Small molecules identified in raw whole lemon (Citrus limon)

Raw lemon was frozen, extracted with ethanol and analysed by reverse-phase liquid chromatography with tandem mass spectrometry in positive ion mode as part of a broad food metabolomics survey. Citrus fruit is commonly treated with fungicides after harvest. Compounds were named by matching fragment spectra to libraries, so only a few were identified.

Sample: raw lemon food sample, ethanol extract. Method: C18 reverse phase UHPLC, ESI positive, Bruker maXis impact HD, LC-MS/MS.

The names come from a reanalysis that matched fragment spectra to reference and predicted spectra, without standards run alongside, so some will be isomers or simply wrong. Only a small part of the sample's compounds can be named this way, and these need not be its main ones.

- Citric acid
- Citropten
- Imazalil
- Limonin
- Oxypeucedanin
- Tryptophan

Limonin is the bitter limonoid of citrus seeds and fruit. Citropten and the furanocoumarin oxypeucedanin are typical citrus coumarins. Imazalil is a post-harvest fungicide residue and not a product of the fruit.